Multicopy suppressor of SEC21 protein 28 (MST28) in Saccharomyces cerevisiae

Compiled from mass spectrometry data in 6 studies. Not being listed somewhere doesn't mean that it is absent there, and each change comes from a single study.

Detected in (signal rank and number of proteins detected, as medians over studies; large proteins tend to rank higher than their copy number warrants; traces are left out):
• cultured cells [no. 2800 of 4000 (2 studies, 2600 to 2900)]

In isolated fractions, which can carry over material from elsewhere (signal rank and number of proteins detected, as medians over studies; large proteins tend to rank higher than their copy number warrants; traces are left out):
• cultured cells, ER membranes, Rtn1 immunoisolation [no. 250 of 1600 (1 study)]
• cultured cells, ER membranes, Elo3 immunoisolation [no. 530 of 2100 (1 study)]
• cultured cells, carbonate-washed membranes [no. 840 of 2900 (1 study)]

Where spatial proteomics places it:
• endoplasmic reticulum [yeast cells]

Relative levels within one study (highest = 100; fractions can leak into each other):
• fractions of cultured cells: ER membranes, Rtn1 immunoisolation 100, carbonate-washed membranes 17, crude membranes 7, whole 3

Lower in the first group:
• clarified lysate of Saccharomyces cerevisiae BY4742 cells from log-phase culture; desiccated and rehydrated soluble fraction vs total lysate: quantified only in total lysate (n=3)

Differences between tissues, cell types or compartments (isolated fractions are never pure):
• Saccharomyces cerevisiae cells expressing Elo3 bait grown in SCD complete medium; Elo3-isolated ER membranes vs whole cell lysate: 26-fold higher (n=3)
• Saccharomyces cerevisiae cells expressing Rtn1 bait grown in SCD complete medium; Rtn1-isolated ER membranes vs whole cell lysate: 24-fold higher (n=3)